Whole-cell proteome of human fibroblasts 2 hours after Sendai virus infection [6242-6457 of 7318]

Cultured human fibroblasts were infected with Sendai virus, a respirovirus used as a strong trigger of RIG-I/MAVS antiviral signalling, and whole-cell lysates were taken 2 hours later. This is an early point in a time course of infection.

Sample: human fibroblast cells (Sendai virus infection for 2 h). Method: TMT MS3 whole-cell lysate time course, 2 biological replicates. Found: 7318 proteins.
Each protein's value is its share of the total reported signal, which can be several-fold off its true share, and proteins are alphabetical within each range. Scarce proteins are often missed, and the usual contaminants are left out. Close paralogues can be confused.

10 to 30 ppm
{"symbol": "ABRAXAS1", "name": "BRCA1-A complex subunit Abraxas 1"}
{"symbol": "ACSF3", "name": "Malonate--CoA ligase ACSF3, mitochondrial"}
{"symbol": "ADAM19", "name": "Disintegrin and metalloproteinase domain-containing protein 19"}
{"symbol": "ADAMTS4", "name": "A disintegrin and metalloproteinase with thrombospondin motifs 4"}
{"symbol": "AGPAT5", "name": "1-acyl-sn-glycerol-3-phosphate acyltransferase epsilon"}
{"symbol": "AIFM2", "name": "Ferroptosis suppressor protein 1"}
{"symbol": "AKIRIN2", "name": "Akirin-2"}
{"symbol": "AKTIP", "name": "AKT-interacting protein"}
{"symbol": "ALMS1", "name": "Centrosome-associated protein ALMS1"}
{"symbol": "ALPL", "name": "Alkaline phosphatase, tissue-nonspecific isozyme"}
{"symbol": "AMOT", "name": "Angiomotin"}
{"symbol": "AMPD3", "name": "AMP deaminase 3"}
{"symbol": "ANGPT1", "name": "Angiopoietin-1"}
{"symbol": "ANKH", "name": "Mineralization regulator ANKH"}
{"symbol": "ANKRD49", "name": "Ankyrin repeat domain-containing protein 49"}
{"symbol": "APBA2", "name": "Amyloid-beta A4 precursor protein-binding family A member 2"}
{"symbol": "APBB1", "name": "Amyloid beta precursor protein binding family B member 1"}
{"symbol": "ARL6IP6", "name": "ADP-ribosylation factor-like protein 6-interacting protein 6"}
{"symbol": "ARMC5", "name": "Armadillo repeat-containing protein 5"}
{"symbol": "AS3MT", "name": "Arsenite methyltransferase"}
{"symbol": "ASPHD1", "name": "Aspartate beta-hydroxylase domain-containing protein 1"}
{"symbol": "ATP9B", "name": "Probable phospholipid-transporting ATPase IIB"}
{"symbol": "ATRN", "name": "Attractin"}
{"symbol": "AURKA", "name": "Aurora kinase A"}
{"symbol": "B3GALNT2", "name": "UDP-GalNAc:beta-1,3-N-acetylgalactosaminyltransferase 2"}
{"symbol": "BBS7", "name": "BBSome complex member BBS7"}
{"symbol": "BLZF1", "name": "Golgin-45"}
{"symbol": "BORCS7", "name": "BLOC-1-related complex subunit 7"}
{"symbol": "BRF1", "name": "Transcription factor IIIB 90 kDa subunit"}
{"symbol": "BRWD1", "name": "Bromodomain and WD repeat-containing protein 1"}
{"symbol": "BUD13", "name": "BUD13 homolog"}
{"symbol": "C2CD2L", "name": "Phospholipid transfer protein C2CD2L"}
{"symbol": "CALHM2", "name": "Calcium homeostasis modulator protein 2"}
{"symbol": "CARD19", "name": "Caspase recruitment domain-containing protein 19"}
{"symbol": "CARNMT1", "name": "Carnosine N-methyltransferase"}
{"symbol": "CAVIN2", "name": "Caveolae-associated protein 2"}
{"symbol": "CBFA2T2", "name": "Protein CBFA2T2"}
{"symbol": "CD320", "name": "CD320 antigen"}
{"symbol": "CDAN1", "name": "Codanin-1"}
{"symbol": "CDC42SE2", "name": "CDC42 small effector protein 2"}
{"symbol": "CDC45", "name": "Cell division control protein 45 homolog"}
{"symbol": "CDK9", "name": "Cyclin-dependent kinase 9"}
{"symbol": "CEP128", "name": "Centrosomal protein of 128 kDa"}
{"symbol": "CHCHD2P9", "name": "Putative coiled-coil-helix-coiled-coil-helix domain-containing protein CHCHD2P9, mitochondrial"}
{"symbol": "CHMP4C", "name": "Charged multivesicular body protein 4c"}
{"symbol": "CHTF18", "name": "Chromosome transmission fidelity protein 18 homolog"}
{"symbol": "CNOT6L", "name": "CCR4-NOT transcription complex subunit 6-like"}
{"symbol": "CPAP", "name": "Centrosomal P4.1-associated protein"}
{"symbol": "CRIPT", "name": "Cysteine-rich PDZ-binding protein"}
{"symbol": "CROCC2", "name": "Ciliary rootlet coiled-coil protein 2"}
{"symbol": "CSNK1D", "name": "Casein kinase I isoform delta"}
{"symbol": "CTU1", "name": "Cytoplasmic tRNA 2-thiolation protein 1"}
{"symbol": "DCAF5", "name": "DDB1- and CUL4-associated factor 5"}
{"symbol": "DHRSX", "name": "Polyprenol dehydrogenase"}
{"symbol": "DMAC2", "name": "Distal membrane-arm assembly complex protein 2"}
{"symbol": "DNAJB14", "name": "DnaJ homolog subfamily B member 14"}
{"symbol": "DPY19L4", "name": "Probable C-mannosyltransferase DPY19L4"}
{"symbol": "DSTYK", "name": "Dual serine/threonine and tyrosine protein kinase"}
{"symbol": "DUS1L", "name": "tRNA-dihydrouridine(16/17) synthase [NAD(P)(+)]-like"}
{"symbol": "ENOX1", "name": "Ecto-NOX disulfide-thiol exchanger 1"}
{"symbol": "ENTR1", "name": "Endosome-associated-trafficking regulator 1"}
{"symbol": "ESCO2", "name": "N-acetyltransferase ESCO2"}
{"symbol": "F8A1", "name": "40-kDa huntingtin-associated protein"}
{"symbol": "FAM168A", "name": "Protein FAM168A"}
{"symbol": "FAM219A", "name": "Protein FAM219A"}
{"symbol": "FAM32A", "name": "Protein FAM32A"}
{"symbol": "FAM76B", "name": "Protein FAM76B"}
{"symbol": "FASTKD3", "name": "FAST kinase domain-containing protein 3, mitochondrial"}
{"symbol": "FBLN5", "name": "Fibulin-5"}
{"symbol": "FBXO3", "name": "F-box only protein 3"}
{"symbol": "FBXO9", "name": "F-box only protein 9"}
{"symbol": "FOXP4", "name": "Forkhead box protein P4"}
{"symbol": "FUNDC2", "name": "FUN14 domain-containing protein 2"}
{"symbol": "GALC", "name": "Galactocerebrosidase"}
{"symbol": "GAS2L3", "name": "GAS2-like protein 3"}
{"symbol": "GPALPP1", "name": "GPALPP motifs-containing protein 1"}
{"symbol": "HAUS2", "name": "HAUS augmin-like complex subunit 2"}
{"symbol": "HECTD4", "name": "Probable E3 ubiquitin-protein ligase HECTD4"}
{"symbol": "HEMK2", "name": "Methyltransferase HEMK2"}
{"symbol": "HGSNAT", "name": "Heparan-alpha-glucosaminide N-acetyltransferase"}
{"symbol": "HIVEP1", "name": "Zinc finger protein 40"}
{"symbol": "HJURP", "name": "Holliday junction recognition protein"}
{"symbol": "HS2ST1", "name": "Heparan sulfate 2-O-sulfotransferase 1"}
{"symbol": "HSD17B6", "name": "17-beta-hydroxysteroid dehydrogenase type 6"}
{"symbol": "IBA57", "name": "Iron-sulfur cluster assembly factor IBA57, mitochondrial"}
{"symbol": "IER3IP1", "name": "Immediate early response 3-interacting protein 1"}
{"symbol": "IGFBP6", "name": "Insulin-like growth factor-binding protein 6"}
{"symbol": "IMPA2", "name": "Inositol monophosphatase 2"}
{"symbol": "IRAK3", "name": "Interleukin-1 receptor-associated kinase 3"}
{"symbol": "IRF2", "name": "Interferon regulatory factor 2"}
{"symbol": "ISOC1", "name": "Isochorismatase domain-containing protein 1"}
{"symbol": "ITM2C", "name": "Integral membrane protein 2C"}
{"symbol": "KATNIP", "name": "Katanin-interacting protein"}
{"symbol": "KCTD3", "name": "BTB/POZ domain-containing protein KCTD3"}
{"symbol": "KIAA0930", "name": "Uncharacterized protein KIAA0930"}
{"symbol": "KLF12", "name": "Krueppel-like factor 12"}
{"symbol": "KLHL42", "name": "Kelch-like protein 42"}
{"symbol": "KMT2B", "name": "Histone-lysine N-methyltransferase 2B"}
{"symbol": "L3MBTL2", "name": "Lethal(3)malignant brain tumor-like protein 2"}
{"symbol": "LATS2", "name": "Serine/threonine-protein kinase LATS2"}
{"symbol": "LETMD1", "name": "LETM1 domain-containing protein 1"}
{"symbol": "LRP11", "name": "Low-density lipoprotein receptor-related protein 11"}
{"symbol": "LSM3", "name": "U6 snRNA-associated Sm-like protein LSm3"}
{"symbol": "LZTS1", "name": "Leucine zipper putative tumor suppressor 1"}
{"symbol": "MAP9", "name": "Microtubule-associated protein 9"}
{"symbol": "MARK4", "name": "MAP/microtubule affinity-regulating kinase 4"}
{"symbol": "MBD4", "name": "Methyl-CpG-binding domain protein 4"}
{"symbol": "METTL5", "name": "rRNA N(6)-adenosine-methyltransferase METTL5"}
{"symbol": "METTL9", "name": "Protein-L-histidine N-pros-methyltransferase"}
{"symbol": "MICU2", "name": "Calcium uptake protein 2, mitochondrial"}
{"symbol": "MMTAG2", "name": "Multiple myeloma tumor-associated protein 2"}
{"symbol": "MON1A", "name": "Vacuolar fusion protein MON1 homolog A"}
{"symbol": "MPPE1", "name": "Metallophosphoesterase 1"}
{"symbol": "MRPL30", "name": "Large ribosomal subunit protein uL30m"}
{"symbol": "MRPL54", "name": "Large ribosomal subunit protein mL54"}
{"symbol": "MTERF4", "name": "Transcription termination factor 4, mitochondrial"}
{"symbol": "MTHFR", "name": "Methylenetetrahydrofolate reductase (NADPH)"}
{"symbol": "MUL1", "name": "Mitochondrial ubiquitin ligase activator of NFKB 1"}
{"symbol": "N4BP2L2", "name": "NEDD4-binding protein 2-like 2"}
{"symbol": "NARF", "name": "Nuclear prelamin A recognition factor"}
{"symbol": "NFATC3", "name": "Nuclear factor of activated T-cells, cytoplasmic 3"}
{"symbol": "NHSL2", "name": "NHS-like protein 2"}
{"symbol": "NISCH", "name": "Nischarin"}
{"symbol": "NOL3", "name": "Nucleolar protein 3"}
{"symbol": "NR2F1", "name": "COUP transcription factor 1"}
{"symbol": "NSMCE1", "name": "Non-structural maintenance of chromosomes element 1 homolog"}
{"symbol": "NTHL1", "name": "Endonuclease III-like protein 1"}
{"symbol": "OGFOD3", "name": "2-oxoglutarate and iron-dependent oxygenase domain-containing protein 3"}
{"symbol": "OSBPL10", "name": "Oxysterol-binding protein-related protein 10"}
{"symbol": "PCDHGB4", "name": "Protocadherin gamma-B4"}
{"symbol": "PHLDA1", "name": "Pleckstrin homology-like domain family A member 1"}
{"symbol": "PHLPP2", "name": "PH domain leucine-rich repeat-containing protein phosphatase 2"}
{"symbol": "PIGX", "name": "GPI alpha-1,4-mannosyltransferase I, stabilizing subunit"}
{"symbol": "PKNOX1", "name": "Homeobox protein PKNOX1"}
{"symbol": "PLEKHA4", "name": "Pleckstrin homology domain-containing family A member 4"}
{"symbol": "PLEKHF1", "name": "Pleckstrin homology domain-containing family F member 1"}
{"symbol": "PMF1", "name": "Polyamine-modulated factor 1"}
{"symbol": "POLI", "name": "DNA polymerase iota"}
{"symbol": "POLR2M", "name": "DNA-directed RNA polymerase II subunit GRINL1A"}
{"symbol": "POP7", "name": "Ribonuclease P protein subunit p20"}
{"symbol": "PPP1R14B", "name": "Protein phosphatase 1 regulatory subunit 14B"}
{"symbol": "PTGIS", "name": "Prostacyclin synthase"}
{"symbol": "PTPN18", "name": "Tyrosine-protein phosphatase non-receptor type 18"}
{"symbol": "PUM2", "name": "Pumilio homolog 2"}
{"symbol": "PWWP2A", "name": "PWWP domain-containing protein 2A"}
{"symbol": "QRSL1", "name": "Glutamyl-tRNA(Gln) amidotransferase subunit A, mitochondrial"}
{"symbol": "RANBP10", "name": "Ran-binding protein 10"}
{"symbol": "RDH14", "name": "Retinol dehydrogenase 14"}
{"symbol": "RIC1", "name": "Guanine nucleotide exchange factor subunit RIC1"}
{"symbol": "RNF167", "name": "E3 ubiquitin-protein ligase RNF167"}
{"symbol": "RNF169", "name": "E3 ubiquitin-protein ligase RNF169"}
{"symbol": "RPL36AL", "name": "Ribosomal protein eL42-like"}
{"symbol": "RXRA", "name": "Retinoic acid receptor RXR-alpha"}
{"symbol": "SEC11C", "name": "Signal peptidase complex catalytic subunit SEC11C"}
{"symbol": "SELENOM", "name": "Selenoprotein M"}
{"symbol": "SETMAR", "name": "Histone-lysine N-methyltransferase SETMAR"}
{"symbol": "SFXN5", "name": "Sideroflexin-5"}
{"symbol": "SIDT2", "name": "SID1 transmembrane family member 2"}
{"symbol": "SLC20A1", "name": "Sodium-dependent phosphate transporter 1"}
{"symbol": "SLC25A46", "name": "Mitochondrial outer membrane protein SLC25A46"}
{"symbol": "SLC26A6", "name": "Solute carrier family 26 member 6"}
{"symbol": "SLC44A1", "name": "Choline transporter-like protein 1"}
{"symbol": "SMIM13", "name": "Small integral membrane protein 13"}
{"symbol": "SMPD1", "name": "Sphingomyelin phosphodiesterase"}
{"symbol": "SNRK", "name": "SNF-related serine/threonine-protein kinase"}
{"symbol": "SNX25", "name": "Sorting nexin-25"}
{"symbol": "SOCS5", "name": "Suppressor of cytokine signaling 5"}
{"symbol": "SOX13", "name": "Transcription factor SOX-13"}
{"symbol": "SP110", "name": "Sp110 nuclear body protein"}
{"symbol": "SSBP4", "name": "Single-stranded DNA-binding protein 4"}
{"symbol": "STARD3NL", "name": "STARD3 N-terminal-like protein"}
{"symbol": "STARD7", "name": "StAR-related lipid transfer protein 7, mitochondrial"}
{"symbol": "STX16", "name": "Syntaxin-16"}
{"symbol": "SYVN1", "name": "E3 ubiquitin-protein ligase synoviolin"}
{"symbol": "TAF5L", "name": "TAF5-like RNA polymerase II p300/CBP-associated factor-associated factor 65 kDa subunit 5L"}
{"symbol": "TBPL1", "name": "TATA box-binding protein-like 1"}
{"symbol": "TBX2", "name": "T-box transcription factor TBX2"}
{"symbol": "TFDP1", "name": "Transcription factor Dp-1"}
{"symbol": "TFPI", "name": "Tissue factor pathway inhibitor"}
{"symbol": "TGFBR2", "name": "TGF-beta receptor type-2"}
{"symbol": "THAP12", "name": "52 kDa repressor of the inhibitor of the protein kinase"}
{"symbol": "TIMELESS", "name": "Protein timeless homolog"}
{"symbol": "TIMM8B", "name": "Mitochondrial import inner membrane translocase subunit Tim8 B"}
{"symbol": "TMEM104", "name": "Transmembrane protein 104"}
{"symbol": "TMEM168", "name": "Transmembrane protein 168"}
{"symbol": "TMEM192", "name": "Transmembrane protein 192"}
{"symbol": "TNKS", "name": "Poly [ADP-ribose] polymerase tankyrase-1"}
{"symbol": "TOX2", "name": "TOX high mobility group box family member 2"}
{"symbol": "TRAPPC2L", "name": "Trafficking protein particle complex subunit 2-like protein"}
{"symbol": "TRPT1", "name": "tRNA 2'-phosphotransferase 1"}
{"symbol": "TTC3", "name": "E3 ubiquitin-protein ligase TTC3"}
{"symbol": "TTC31", "name": "Tetratricopeptide repeat protein 31"}
{"symbol": "TTC38", "name": "Tetratricopeptide repeat protein 38"}
{"symbol": "TUBB2B", "name": "Tubulin beta-2B chain"}
{"symbol": "UBAC2", "name": "Ubiquitin-associated domain-containing protein 2"}
{"symbol": "UBE2A", "name": "Ubiquitin-conjugating enzyme E2 A"}
{"symbol": "UBE2G2", "name": "Ubiquitin-conjugating enzyme E2 G2"}
{"symbol": "UBN1", "name": "Ubinuclein-1"}
{"symbol": "UMAD1", "name": "UBAP1-MVB12-associated (UMA)-domain containing protein 1"}
{"symbol": "UQCC2", "name": "Ubiquinol-cytochrome c reductase complex assembly factor 2"}
{"symbol": "UQCRFS1", "name": "Cytochrome b-c1 complex subunit Rieske, mitochondrial"}
{"symbol": "USP20", "name": "Ubiquitin carboxyl-terminal hydrolase 20"}
{"symbol": "USP3", "name": "Ubiquitin carboxyl-terminal hydrolase 3"}
{"symbol": "USP42", "name": "Ubiquitin carboxyl-terminal hydrolase 42"}
{"symbol": "VPS72", "name": "Vacuolar protein sorting-associated protein 72 homolog"}
{"symbol": "WASF1", "name": "Actin-binding protein WASF1"}
{"symbol": "WDR20", "name": "WD repeat-containing protein 20"}
{"symbol": "WDR37", "name": "WD repeat-containing protein 37"}
{"symbol": "XAF1", "name": "XIAP-associated factor 1"}
{"symbol": "XYLB", "name": "Xylulose kinase"}
{"symbol": "YJU2B", "name": "Probable splicing factor YJU2B"}
{"symbol": "ZC3H6", "name": "Zinc finger CCCH domain-containing protein 6"}
{"symbol": "ZFAND5", "name": "AN1-type zinc finger protein 5"}
{"symbol": "ZHX1", "name": "Zinc fingers and homeoboxes protein 1"}
{"symbol": "ZNF346", "name": "Zinc finger protein 346"}
{"symbol": "ZNRF2", "name": "E3 ubiquitin-protein ligase ZNRF2"}